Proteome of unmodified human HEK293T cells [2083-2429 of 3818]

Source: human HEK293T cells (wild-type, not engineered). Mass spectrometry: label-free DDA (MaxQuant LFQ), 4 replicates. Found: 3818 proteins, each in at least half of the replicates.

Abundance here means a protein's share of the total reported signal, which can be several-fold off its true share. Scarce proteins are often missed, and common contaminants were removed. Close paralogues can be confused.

YTHDF3 (YTH domain-containing family protein 3) [Q7Z739]: 36 ppm; MMAB (Corrinoid adenosyltransferase MMAB) [Q96EY8]: 36 ppm; COA3 (Cytochrome c oxidase assembly factor 3 homolog, mitochondrial) [Q9Y2R0]: 36 ppm; NUDT19 (Acyl-coenzyme A diphosphatase NUDT19) [A8MXV4]: 36 ppm; PRP4K (Serine/threonine-protein kinase PRP4 homolog) [Q13523]: 36 ppm; BOD1L1 (Biorientation of chromosomes in cell division protein 1-like 1) [Q8NFC6]: 36 ppm; SAFB2 (Scaffold attachment factor B2) [Q14151]: 36 ppm; TP53RK (EKC/KEOPS complex subunit TP53RK) [Q96S44]: 36 ppm.
RAB35 (Ras-related protein Rab-35) [Q15286]: 36 ppm; MAPK14 (Mitogen-activated protein kinase 14) [Q16539]: 36 ppm; IFT25 (Intraflagellar transport protein 25 homolog) [Q9Y547]: 36 ppm, seen in 3 of 4; SLC2A1 (Solute carrier family 2, facilitated glucose transporter member 1) [P11166]: 36 ppm; CFAP298 (Cilia- and flagella-associated protein 298) [P57076]: 36 ppm; GNAI3 (Guanine nucleotide-binding protein G(i) subunit alpha-3) [P08754]: 36 ppm; AAMDC (Mth938 domain-containing protein) [Q9H7C9]: 36 ppm; ATL2 (Atlastin-2) [Q8NHH9]: 36 ppm, seen in 3 of 4.
ATP5MF/PTCD1 (ATP synthase F(0) complex subunit f, mitochondrial) [P56134]: 36 ppm, seen in 3 of 4; OGFR (Opioid growth factor receptor) [Q9NZT2]: 36 ppm; GMPPA (Mannose-1-phosphate guanylyltransferase regulatory subunit alpha) [Q96IJ6]: 36 ppm; PBK (Lymphokine-activated killer T-cell-originated protein kinase) [Q96KB5]: 36 ppm; IWS1 (Protein IWS1 homolog) [Q96ST2]: 36 ppm; CMTR1 (Cap-specific mRNA (nucleoside-2'-O-)-methyltransferase 1) [Q8N1G2]: 36 ppm; PFDN1 (Prefoldin subunit 1) [O60925]: 36 ppm; ACOT9 (Acyl-coenzyme A thioesterase 9, mitochondrial) [Q9Y305]: 36 ppm.
TLE4 (Transducin-like enhancer protein 4) [Q04727]: 36 ppm; CWC15 (Spliceosome-associated protein CWC15 homolog) [Q9P013]: 36 ppm; PDCL3 (Phosducin-like protein 3) [Q9H2J4]: 36 ppm; TBL1XR1 (F-box-like/WD repeat-containing protein TBL1XR1) [Q9BZK7]: 36 ppm; PPIG (Peptidyl-prolyl cis-trans isomerase G) [Q13427]: 35 ppm; ARL6IP5 (PRA1 family protein 3) [O75915]: 35 ppm; GSK3A (Glycogen synthase kinase-3 alpha) [P49840]: 35 ppm; TIA1 (Cytotoxic granule associated RNA binding protein TIA1) [P31483]: 35 ppm.
IPO11 (Importin-11) [Q9UI26]: 35 ppm; DCTN4 (Dynactin subunit 4) [Q9UJW0]: 35 ppm; RIOX2 (Ribosomal oxygenase 2) [Q8IUF8]: 35 ppm; IMPDH1 (Inosine-5'-monophosphate dehydrogenase 1) [P20839]: 35 ppm; ZPR1 (Zinc finger protein ZPR1) [O75312]: 35 ppm; MRPS2 (Small ribosomal subunit protein uS2m) [Q9Y399]: 35 ppm; DHX29 (ATP-dependent RNA helicase DHX29) [Q7Z478]: 35 ppm; RPRD2 (Regulation of nuclear pre-mRNA domain-containing protein 2) [Q5VT52]: 35 ppm.
SNRPA (U1 small nuclear ribonucleoprotein A) [P09012]: 35 ppm; ELP2 (Elongator complex protein 2) [Q6IA86]: 35 ppm; CFAP20 (Cilia- and flagella-associated protein 20) [Q9Y6A4]: 35 ppm; USP15 (Ubiquitin carboxyl-terminal hydrolase 15) [Q9Y4E8]: 35 ppm; UTP4 (U3 small nucleolar RNA-associated protein 4 homolog) [Q969X6]: 35 ppm; CRABP2 (Cellular retinoic acid-binding protein 2) [P29373]: 35 ppm; EEFSEC (Selenocysteine-specific elongation factor) [P57772]: 35 ppm; MPHOSPH6 (M-phase phosphoprotein 6) [Q99547]: 35 ppm.
LARP4B (La-related protein 4B) [Q92615]: 35 ppm; MMUT (Methylmalonyl-CoA mutase, mitochondrial) [P22033]: 35 ppm; SEC24B (Protein transport protein Sec24B) [O95487]: 35 ppm; HCCS (Holocytochrome c-type synthase) [P53701]: 35 ppm; LSS (Lanosterol synthase) [P48449]: 35 ppm; CTSB (Cathepsin B) [P07858]: 35 ppm; VPS45 (Vacuolar protein sorting-associated protein 45) [Q9NRW7]: 35 ppm; QDPR (Dihydropteridine reductase) [P09417]: 34 ppm.
TMSB15B/TMSB15A (Thymosin beta-15B) [P0CG35]: 34 ppm; LAMP1 (Lysosome-associated membrane glycoprotein 1) [P11279]: 34 ppm; RPS27L (Ribosomal protein eS27-like) [Q71UM5]: 34 ppm; RRP1 (Ribosomal RNA processing protein 1 homolog A) [P56182]: 34 ppm; CHD1 (Chromodomain-helicase-DNA-binding protein 1) [O14646]: 34 ppm; RSU1 (Ras suppressor protein 1) [Q15404]: 34 ppm; M6PR (Cation-dependent mannose-6-phosphate receptor) [P20645]: 34 ppm; MRPL4 (Large ribosomal subunit protein uL4m) [Q9BYD3]: 34 ppm, seen in 3 of 4.
RSF1 (Remodeling and spacing factor 1) [Q96T23]: 34 ppm; NUP35 (Nucleoporin NUP35) [Q8NFH5]: 34 ppm; ARFIP1 (Arfaptin-1) [P53367]: 34 ppm; NDUFS5 (NADH dehydrogenase [ubiquinone] iron-sulfur protein 5) [O43920]: 34 ppm; SCYL1 (N-terminal kinase-like protein) [Q96KG9]: 34 ppm; CCDC51 (Mitochondrial potassium channel) [Q96ER9]: 34 ppm; NDUFB4 (NADH dehydrogenase [ubiquinone] 1 beta subcomplex subunit 4) [O95168]: 34 ppm; ATP2B4 (Plasma membrane calcium-transporting ATPase 4) [P23634]: 34 ppm.
STRN3 (Striatin-3) [Q13033]: 34 ppm; SAAL1 (Protein SAAL1) [Q96ER3]: 34 ppm; COX7C (Cytochrome c oxidase subunit 7C, mitochondrial) [P15954]: 34 ppm; ATP6V1E1 (V-type proton ATPase subunit E 1) [P36543]: 34 ppm; AKAP8L (A-kinase anchor protein 8-like) [Q9ULX6]: 34 ppm; ACYP1 (Acylphosphatase-1) [P07311]: 34 ppm, seen in 3 of 4; ZW10 (Centromere/kinetochore protein zw10 homolog) [O43264]: 34 ppm; DDRGK1 (DDRGK domain-containing protein 1) [Q96HY6]: 34 ppm.
EIF2B3 (Translation initiation factor eIF2B subunit gamma) [Q9NR50]: 34 ppm; PLOD3 (Multifunctional procollagen lysine hydroxylase and glycosyltransferase LH3) [O60568]: 34 ppm; NUDCD3 (NudC domain-containing protein 3) [Q8IVD9]: 34 ppm; CWF19L1 (CWF19-like protein 1) [Q69YN2]: 34 ppm; GSS (Glutathione synthetase) [P48637]: 33 ppm; SCAF8 (SR-related and CTD-associated factor 8) [Q9UPN6]: 33 ppm; EIF2B2 (Translation initiation factor eIF2B subunit beta) [P49770]: 33 ppm; MAP1S (Microtubule-associated protein 1S) [Q66K74]: 33 ppm.
PPP2R5D (Serine/threonine-protein phosphatase 2A 56 kDa regulatory subunit delta isoform) [Q14738]: 33 ppm; SPC24 (Kinetochore protein Spc24) [K7EJH0]: 33 ppm; PCYOX1 (Prenylcysteine oxidase 1) [Q9UHG3]: 33 ppm; CMBL (Carboxymethylenebutenolidase homolog) [Q96DG6]: 33 ppm; SPCS1 (Signal peptidase complex subunit 1) [Q9Y6A9]: 33 ppm; MYO1D (Unconventional myosin-Id) [O94832]: 33 ppm; SLC12A2 (Solute carrier family 12 member 2) [P55011]: 33 ppm; PPAN (Suppressor of SWI4 1 homolog) [Q9NQ55]: 33 ppm.
NDUFS6 (NADH dehydrogenase [ubiquinone] iron-sulfur protein 6, mitochondrial) [O75380]: 33 ppm; ATXN2 (Ataxin-2) [Q99700]: 33 ppm; EXOSC8 (Exosome complex component RRP43) [Q96B26]: 33 ppm; PPP3R1 (Calcineurin subunit B type 1) [P63098]: 33 ppm; EMC2 (ER membrane protein complex subunit 2) [Q15006]: 33 ppm; TBL2 (Transducin beta-like protein 2) [Q9Y4P3]: 33 ppm; MRPL15 (Large ribosomal subunit protein uL15m) [Q9P015]: 32 ppm; FLYWCH2 (FLYWCH family member 2) [Q96CP2]: 32 ppm.
EXOC2 (Exocyst complex component 2) [Q96KP1]: 32 ppm; NUDT11 (Diphosphoinositol polyphosphate phosphohydrolase 3-beta) [Q96G61]: 32 ppm; L2HGDH (L-2-hydroxyglutarate dehydrogenase, mitochondrial) [Q9H9P8]: 32 ppm; PAWR (PRKC apoptosis WT1 regulator protein) [Q96IZ0]: 32 ppm; PRRC1 (Protein PRRC1) [Q96M27]: 32 ppm; SPR (Sepiapterin reductase) [P35270]: 32 ppm, seen in 3 of 4; ZNRD2 (Protein ZNRD2) [O60232]: 32 ppm; TRIP6 (Thyroid receptor-interacting protein 6) [Q15654]: 32 ppm.
GLMN (Glomulin) [Q92990]: 32 ppm; PRMT3 (Protein arginine N-methyltransferase 3) [O60678]: 32 ppm; MEPCE (7SK snRNA methylphosphate capping enzyme) [Q7L2J0]: 32 ppm; TOLLIP (Toll-interacting protein) [Q9H0E2]: 32 ppm; MSI2 (RNA-binding protein Musashi homolog 2) [Q96DH6]: 32 ppm; CYP51A1 (Lanosterol 14-alpha demethylase) [Q16850]: 32 ppm; MRPL44 (Large ribosomal subunit protein mL44) [Q9H9J2]: 32 ppm; STX4 (Syntaxin-4) [Q12846]: 32 ppm.
OGFOD1 (Prolyl 3-hydroxylase OGFOD1) [Q8N543]: 32 ppm; RAB9A (Ras-related protein Rab-9A) [P51151]: 32 ppm; LRWD1 (Leucine-rich repeat and WD repeat-containing protein 1) [Q9UFC0]: 32 ppm; HLTF (Helicase-like transcription factor) [Q14527]: 32 ppm; ARFIP2 (Arfaptin-2) [P53365]: 32 ppm; INTS7 (Integrator complex subunit 7) [Q9NVH2]: 32 ppm; FAM114A2 (Protein FAM114A2) [Q9NRY5]: 32 ppm; PYCR3 (Pyrroline-5-carboxylate reductase 3) [Q53H96]: 32 ppm.
MRPL19 (Large ribosomal subunit protein bL19m) [P49406]: 32 ppm; QNG1 (Queuosine 5'-phosphate N-glycosylase/hydrolase) [Q5T6V5]: 32 ppm; INA (Alpha-internexin) [Q16352]: 32 ppm; NELFA (Negative elongation factor A) [Q9H3P2]: 32 ppm; ISOC2 (Isochorismatase domain-containing protein 2) [Q96AB3]: 32 ppm, seen in 3 of 4; ESYT2 (Extended synaptotagmin-2) [A0FGR8]: 32 ppm; FAHD1 (Oxaloacetate tautomerase FAHD1, mitochondrial) [Q6P587]: 32 ppm; SEC63 (Translocation protein SEC63 homolog) [Q9UGP8]: 32 ppm.
CSNK1E (Casein kinase I isoform epsilon) [P49674]: 32 ppm; DIDO1 (Death-inducer obliterator 1) [Q9BTC0]: 32 ppm; NIT1 (Deaminated glutathione amidase) [Q86X76]: 31 ppm; SNX9 (Sorting nexin-9) [Q9Y5X1]: 31 ppm; UBL5 (Ubiquitin-like protein 5) [Q9BZL1]: 31 ppm; DAD1 (Dolichyl-diphosphooligosaccharide--protein glycosyltransferase subunit DAD1) [P61803]: 31 ppm, seen in 3 of 4; NDUFA2 (NADH dehydrogenase [ubiquinone] 1 alpha subcomplex subunit 2) [O43678]: 31 ppm; PIH1D1 (PIH1 domain-containing protein 1) [Q9NWS0]: 31 ppm.
PCM1 (Pericentriolar material 1 protein) [Q15154]: 31 ppm; RCOR1 (REST corepressor 1) [Q9UKL0]: 31 ppm; MTOR (Serine/threonine-protein kinase mTOR) [P42345]: 31 ppm; POGZ (Pogo transposable element with ZNF domain) [Q7Z3K3]: 31 ppm; PDXDC1 (Pyridoxal-dependent decarboxylase domain-containing protein 1) [Q6P996]: 31 ppm; TM9SF3 (Transmembrane 9 superfamily member 3) [Q9HD45]: 31 ppm; PBRM1 (Protein polybromo-1) [Q86U86]: 31 ppm; GLYR1 (Cytokine-like nuclear factor N-PAC) [Q49A26]: 31 ppm.
MRPS6 (Small ribosomal subunit protein bS6m) [P82932]: 31 ppm; EFL1 (Elongation factor-like GTPase 1) [Q7Z2Z2]: 31 ppm; NUDT2 (Bis(5'-nucleosyl)-tetraphosphatase [asymmetrical]) [P50583]: 31 ppm; FLNC (Filamin-C) [Q14315]: 31 ppm; NOP10 (H/ACA ribonucleoprotein complex subunit 3) [Q9NPE3]: 31 ppm; PRPF38A (Pre-mRNA-splicing factor 38A) [Q8NAV1]: 31 ppm; UBR5 (E3 ubiquitin-protein ligase UBR5) [O95071]: 31 ppm; MFF (Mitochondrial fission factor) [Q9GZY8]: 31 ppm, seen in 3 of 4.
SCML2 (Sex comb on midleg-like protein 2) [Q9UQR0]: 31 ppm; TXNDC9 (Thioredoxin domain-containing protein 9) [O14530]: 31 ppm; CHMP4A (Charged multivesicular body protein 4A) [E9PQI5]: 30 ppm; ZC3H4 (Zinc finger CCCH domain-containing protein 4) [Q9UPT8]: 30 ppm; RBM12B (RNA-binding protein 12B) [Q8IXT5]: 30 ppm; DBR1 (Lariat debranching enzyme) [Q9UK59]: 30 ppm; PITPNA (Phosphatidylinositol transfer protein alpha isoform) [Q00169]: 30 ppm; IKBIP (Inhibitor of nuclear factor kappa-B kinase-interacting protein) [Q70UQ0]: 30 ppm.
LTV1 (Protein LTV1 homolog) [Q96GA3]: 30 ppm; CSNK1A1 (Casein kinase I isoform alpha) [P48729]: 30 ppm; POLR2D (DNA-directed RNA polymerase II subunit RPB4) [O15514]: 30 ppm; ATP6V0D1 (V-type proton ATPase subunit d 1) [P61421]: 30 ppm; MRPL46 (Large ribosomal subunit protein mL46) [Q9H2W6]: 30 ppm; MRPL13 (Large ribosomal subunit protein uL13m) [Q9BYD1]: 30 ppm; GCDH (Glutaryl-CoA dehydrogenase, mitochondrial) [Q92947]: 30 ppm; SCLY (Selenocysteine lyase) [Q96I15]: 30 ppm.
IMP3 (U3 small nucleolar ribonucleoprotein protein IMP3) [Q9NV31]: 30 ppm; ILK (Scaffold protein ILK) [Q13418]: 30 ppm; ACOX1 (Peroxisomal acyl-coenzyme A oxidase 1) [Q15067]: 30 ppm; STAT3 (Signal transducer and activator of transcription 3) [P40763]: 30 ppm; CRNKL1 (Crooked neck-like protein 1) [Q9BZJ0]: 30 ppm; MACF1 (Microtubule actin crosslinking factor 1) [H3BPE1]: 30 ppm; UBA52 (Ubiquitin-ribosomal protein eL40 fusion protein) [P62987]: 30 ppm, seen in 2 of 4; CASK (Peripheral plasma membrane protein CASK) [O14936]: 30 ppm.
MEAK7 (MTOR-associated protein MEAK7) [Q6P9B6]: 30 ppm; GNL2 (Nucleolar GTP-binding protein 2) [Q13823]: 30 ppm, seen in 3 of 4; ACSF2 (Medium-chain acyl-CoA ligase ACSF2, mitochondrial) [Q96CM8]: 30 ppm; NUFIP2 (FMR1-interacting protein NUFIP2) [Q7Z417]: 30 ppm; GNS (N-acetylglucosamine-6-sulfatase) [P15586]: 30 ppm; BAG2 (BAG family molecular chaperone regulator 2) [O95816]: 30 ppm; HLA-B (HLA class I histocompatibility antigen, B alpha chain) [P01889]: 30 ppm; EIF4E2 (Eukaryotic translation initiation factor 4E type 2) [O60573]: 30 ppm.
C9orf78 (Splicing factor C9orf78) [Q9NZ63]: 30 ppm; MAGED1 (Melanoma-associated antigen D1) [Q9Y5V3]: 29 ppm; COPS7B (COP9 signalosome complex subunit 7b) [Q9H9Q2]: 29 ppm; TRMT6 (tRNA (adenine(58)-N(1))-methyltransferase non-catalytic subunit TRM6) [Q9UJA5]: 29 ppm; PLD3 (5'-3' exonuclease PLD3) [Q8IV08]: 29 ppm; YTHDC1 (YTH domain-containing protein 1) [Q96MU7]: 29 ppm; LYPLAL1 (Lysophospholipase-like protein 1) [Q5VWZ2]: 29 ppm; PTGES2 (Prostaglandin E synthase 2) [Q9H7Z7]: 29 ppm.
PSME3IP1 (PSME3-interacting protein) [Q9GZU8]: 29 ppm; GABARAP (Gamma-aminobutyric acid receptor-associated protein) [O95166]: 29 ppm; ZC3HC1 (Zinc finger C3HC-type protein 1) [Q86WB0]: 29 ppm; PSMG3 (Proteasome assembly chaperone 3) [Q9BT73]: 29 ppm; MAPRE2 (Microtubule-associated protein RP/EB family member 2) [Q15555]: 29 ppm; DYNC2H1 (Cytoplasmic dynein 2 heavy chain 1) [Q8NCM8]: 29 ppm; CUL5 (Cullin-5) [Q93034]: 29 ppm; ARHGAP17 (Rho GTPase-activating protein 17) [Q68EM7]: 29 ppm.
RNASEH2B (Ribonuclease H2 subunit B) [Q5TBB1]: 29 ppm; PIP4K2A (Phosphatidylinositol 5-phosphate 4-kinase type-2 alpha) [P48426]: 29 ppm; WASHC2C (WASH complex subunit 2C) [Q9Y4E1]: 29 ppm; MVD (Diphosphomevalonate decarboxylase) [P53602]: 29 ppm; CDC27 (Cell division cycle protein 27 homolog) [P30260]: 29 ppm; TEX10 (Testis-expressed protein 10) [Q9NXF1]: 29 ppm; THOC6 (THO complex subunit 6) [Q86W42]: 29 ppm; LZIC (Protein LZIC) [Q8WZA0]: 29 ppm.
SCAMP1 (Secretory carrier-associated membrane protein 1) [O15126]: 29 ppm; DHX38 (Pre-mRNA-splicing factor ATP-dependent RNA helicase PRP16) [Q92620]: 29 ppm; SUMF2 (Inactive C-alpha-formylglycine-generating enzyme 2) [Q8NBJ7]: 29 ppm; PDHX (Pyruvate dehydrogenase protein X component, mitochondrial) [O00330]: 29 ppm; PPWD1 (Peptidylprolyl isomerase domain and WD repeat-containing protein 1) [Q96BP3]: 29 ppm; DHTKD1 (2-oxoadipate dehydrogenase complex component E1) [Q96HY7]: 29 ppm; OSBPL11 (Oxysterol-binding protein-related protein 11) [Q9BXB4]: 29 ppm; GSK3B (Glycogen synthase kinase-3 beta) [P49841]: 29 ppm.
TRMT61A (tRNA (adenine(58)-N(1))-methyltransferase catalytic subunit TRMT61A) [Q96FX7]: 29 ppm; SPTBN2 (Spectrin beta chain, non-erythrocytic 2) [O15020]: 29 ppm; SRP19 (Signal recognition particle 19 kDa protein) [P09132]: 29 ppm; COMMD3-BMI1 (Polycomb complex protein BMI-1) [R4GMX3]: 29 ppm; IQGAP2 (Ras GTPase-activating-like protein IQGAP2) [Q13576]: 29 ppm; FAM98A (Protein FAM98A) [Q8NCA5]: 29 ppm; SMARCAD1 (SWI/SNF-related matrix-associated actin-dependent regulator of chromatin subfamily A containing DEAD/H box 1) [Q9H4L7]: 29 ppm; PCYT1A (Choline-phosphate cytidylyltransferase A) [P49585]: 29 ppm.
MRPL11 (Large ribosomal subunit protein uL11m) [Q9Y3B7]: 29 ppm; RAC3 (Ras-related C3 botulinum toxin substrate 3) [P60763]: 29 ppm; NMD3 (60S ribosomal export protein NMD3) [Q96D46]: 29 ppm; MBD3 (Methyl-CpG-binding domain protein 3) [O95983]: 29 ppm; PRCC (Proline-rich protein PRCC) [Q92733]: 29 ppm; NIPBL (Nipped-B-like protein) [Q6KC79]: 29 ppm; TMCO1 (Calcium load-activated calcium channel) [Q9UM00]: 29 ppm; IRGQ (Immunity-related GTPase family Q protein) [Q8WZA9]: 28 ppm.
RBM33 (RNA-binding protein 33) [Q96EV2]: 28 ppm; UTP6 (U3 small nucleolar RNA-associated protein 6 homolog) [Q9NYH9]: 28 ppm; MRPS12 (Small ribosomal subunit protein uS12m) [O15235]: 28 ppm; CDK5RAP3 (CDK5 regulatory subunit-associated protein 3) [Q96JB5]: 28 ppm; MAD1L1 (Mitotic spindle assembly checkpoint protein MAD1) [Q9Y6D9]: 28 ppm; MAVS (Mitochondrial antiviral-signaling protein) [Q7Z434]: 28 ppm; CIAO1 (Probable cytosolic iron-sulfur protein assembly protein CIAO1) [O76071]: 28 ppm; GTF3C2 (General transcription factor 3C polypeptide 2) [Q8WUA4]: 28 ppm.
ARPIN (Arpin) [Q7Z6K5]: 28 ppm; FOXC1 (Forkhead box protein C1) [Q12948]: 28 ppm; SERF2 (Small EDRK-rich factor 2) [P84101]: 28 ppm; SUZ12 (Polycomb protein SUZ12) [Q15022]: 28 ppm; UBE2A (Ubiquitin-conjugating enzyme E2 A) [P49459]: 28 ppm; DDX56 (Probable ATP-dependent RNA helicase DDX56) [Q9NY93]: 28 ppm; MRPL49 (Large ribosomal subunit protein mL49) [Q13405]: 28 ppm; SLC25A22 (Mitochondrial glutamate carrier 1) [Q9H936]: 28 ppm.
ZNF428 (Zinc finger protein 428) [Q96B54]: 28 ppm; IVD (Isovaleryl-CoA dehydrogenase, mitochondrial) [P26440]: 28 ppm; ARHGEF2 (Rho guanine nucleotide exchange factor 2) [Q92974]: 28 ppm; LYRM7 (Complex III assembly factor LYRM7) [Q5U5X0]: 28 ppm; CHTOP (Chromatin target of PRMT1 protein) [Q9Y3Y2]: 28 ppm; PUS1 (Pseudouridylate synthase 1 homolog) [Q9Y606]: 28 ppm, seen in 3 of 4; TPD52L1 (Tumor protein D53) [Q16890]: 28 ppm, seen in 3 of 4; UBQLN2 (Ubiquilin-2) [Q9UHD9]: 28 ppm.
BRCC3 (Lys-63-specific deubiquitinase BRCC36) [P46736]: 28 ppm; NCBP2 (Nuclear cap-binding protein subunit 2) [P52298]: 28 ppm; ARIH1 (E3 ubiquitin-protein ligase ARIH1) [Q9Y4X5]: 28 ppm; TMED4 (Transmembrane emp24 domain-containing protein 4) [Q7Z7H5]: 28 ppm; NDUFAF2 (NADH dehydrogenase [ubiquinone] 1 alpha subcomplex assembly factor 2) [Q8N183]: 28 ppm; NUP188 (Nucleoporin NUP188) [Q5SRE5]: 28 ppm; SYNJ2BP (Synaptojanin-2-binding protein) [P57105]: 27 ppm; AP3S1 (AP-3 complex subunit sigma-1) [Q92572]: 27 ppm.
GOLGA4 (Golgin subfamily A member 4) [Q13439]: 27 ppm; PHAX (Phosphorylated adapter RNA export protein) [Q9H814]: 27 ppm; TCEAL4 (Transcription elongation factor A protein-like 4) [Q96EI5]: 27 ppm; BAG3 (BAG family molecular chaperone regulator 3) [O95817]: 27 ppm; ASCC2 (Activating signal cointegrator 1 complex subunit 2) [Q9H1I8]: 27 ppm; SEPTIN6 (Septin-6) [Q14141]: 27 ppm; TIMELESS (Protein timeless homolog) [Q9UNS1]: 27 ppm; SNAP23 (Synaptosomal-associated protein 23) [O00161]: 27 ppm.
PAK4 (Serine/threonine-protein kinase PAK 4) [O96013]: 27 ppm; MBNL1 (Muscleblind-like protein 1) [Q9NR56]: 27 ppm; SRPRA (Signal recognition particle receptor subunit alpha) [P08240]: 27 ppm; THOC1 (THO complex subunit 1) [Q96FV9]: 27 ppm; SNCA (Alpha-synuclein) [P37840]: 27 ppm; SELENBP1 (Methanethiol oxidase) [Q13228]: 27 ppm; CNOT9 (CCR4-NOT transcription complex subunit 9) [Q92600]: 27 ppm; NUDCD1 (NudC domain-containing protein 1) [Q96RS6]: 27 ppm.
RFC1 (Replication factor C subunit 1) [P35251]: 27 ppm; CC2D1A (Coiled-coil and C2 domain-containing protein 1A) [Q6P1N0]: 27 ppm; ORC3 (Origin recognition complex subunit 3) [Q9UBD5]: 27 ppm; PTRH2 (Peptidyl-tRNA hydrolase 2, mitochondrial) [Q9Y3E5]: 27 ppm; ABI1 (Abl interactor 1) [Q8IZP0]: 27 ppm; AK3 (GTP:AMP phosphotransferase AK3, mitochondrial) [Q9UIJ7]: 27 ppm; CHCHD6 (MICOS complex subunit MIC25) [Q9BRQ6]: 27 ppm; COPS7A (COP9 signalosome complex subunit 7a) [Q9UBW8]: 27 ppm.
LARP7 (La-related protein 7) [Q4G0J3]: 27 ppm; SMN1 (Survival motor neuron protein) [Q16637]: 27 ppm; RPS6KA3 (Ribosomal protein S6 kinase alpha-3) [P51812]: 27 ppm; POLR3B (DNA-directed RNA polymerase III subunit RPC2) [Q9NW08]: 27 ppm; ADPRS (ADP-ribosylhydrolase ARH3) [Q9NX46]: 27 ppm; DHPS (Deoxyhypusine synthase) [P49366]: 27 ppm; RBFOX2 (RNA binding protein fox-1 homolog 2) [O43251]: 27 ppm; GLRX (Glutaredoxin-1) [P35754]: 27 ppm.
POLE3 (DNA polymerase epsilon subunit 3) [Q9NRF9]: 27 ppm, seen in 2 of 4; NDUFAF3 (NADH dehydrogenase [ubiquinone] 1 alpha subcomplex assembly factor 3) [Q9BU61]: 27 ppm; RNF126 (E3 ubiquitin-protein ligase RNF126) [Q9BV68]: 27 ppm; SUPV3L1 (ATP-dependent RNA helicase SUPV3L1, mitochondrial) [Q8IYB8]: 27 ppm; ATP5MK (ATP synthase F(0) complex subunit k, mitochondrial) [Q96IX5]: 27 ppm; SPEN (Msx2-interacting protein) [Q96T58]: 27 ppm; MRPL45 (Large ribosomal subunit protein mL45) [Q9BRJ2]: 27 ppm; SGTB (Small glutamine-rich tetratricopeptide repeat-containing protein beta) [Q96EQ0]: 27 ppm.
TMEM109 (Voltage-gated monoatomic cation channel TMEM109) [Q9BVC6]: 27 ppm; NCDN (Neurochondrin) [Q9UBB6]: 26 ppm; ETFDH (Electron transfer flavoprotein-ubiquinone oxidoreductase, mitochondrial) [Q16134]: 26 ppm; MPG (DNA-3-methyladenine glycosylase) [P29372]: 26 ppm; ARF5 (ADP-ribosylation factor 5) [P84085]: 26 ppm, seen in 2 of 4; SELENOF (Selenoprotein F) [O60613]: 26 ppm; CETN2 (Centrin-2) [P41208]: 26 ppm; DDX24 (ATP-dependent RNA helicase DDX24) [Q9GZR7]: 26 ppm.
RHOG (Rho-related GTP-binding protein RhoG) [P84095]: 26 ppm; HEATR3 (HEAT repeat-containing protein 3) [Q7Z4Q2]: 26 ppm; MRPS5 (Small ribosomal subunit protein uS5m) [P82675]: 26 ppm; FBXO22 (F-box only protein 22) [Q8NEZ5]: 26 ppm; CDKAL1 (Threonylcarbamoyladenosine tRNA methylthiotransferase) [Q5VV42]: 26 ppm; PAK1 (Serine/threonine-protein kinase PAK 1) [Q13153]: 26 ppm; PAPSS2 (Bifunctional 3'-phosphoadenosine 5'-phosphosulfate synthase 2) [O95340]: 26 ppm; ZNF503 (Zinc finger protein 503) [Q96F45]: 26 ppm.
TASOR (Protein TASOR) [Q9UK61]: 26 ppm; POLA2 (DNA polymerase alpha subunit B) [Q14181]: 26 ppm; LARP4 (La-related protein 4) [Q71RC2]: 26 ppm; ANLN (Anillin) [Q9NQW6]: 26 ppm; MRPL23 (Large ribosomal subunit protein uL23m) [Q16540]: 26 ppm; SMARCD2 (SWI/SNF-related matrix-associated actin-dependent regulator of chromatin subfamily D member 2) [Q92925]: 26 ppm; NDUFB3 (NADH dehydrogenase [ubiquinone] 1 beta subcomplex subunit 3) [O43676]: 26 ppm; ANAPC7 (Anaphase-promoting complex subunit 7) [Q9UJX3]: 26 ppm.
WNK1 (Serine/threonine-protein kinase WNK1) [Q9H4A3]: 26 ppm; POLR1D (DNA-directed RNA polymerases I and III subunit RPAC2) [A0A0R4J2F3]: 26 ppm; ARIH2 (E3 ubiquitin-protein ligase ARIH2) [O95376]: 26 ppm; CHLSN (Protein cholesin) [Q9BRJ6]: 26 ppm; ARID1A (AT-rich interactive domain-containing protein 1A) [O14497]: 26 ppm; RPL22L1 (Ribosomal protein eL22-like) [Q6P5R6]: 26 ppm; ARFGAP3 (ADP-ribosylation factor GTPase-activating protein 3) [Q9NP61]: 26 ppm; UBE2G1 (Ubiquitin-conjugating enzyme E2 G1) [P62253]: 26 ppm.
PACSIN3 (Protein kinase C and casein kinase substrate in neurons protein 3) [Q9UKS6]: 26 ppm; DACH1 (Dachshund homolog 1) [Q9UI36]: 26 ppm; EXOC1 (Exocyst complex component 1) [Q9NV70]: 26 ppm.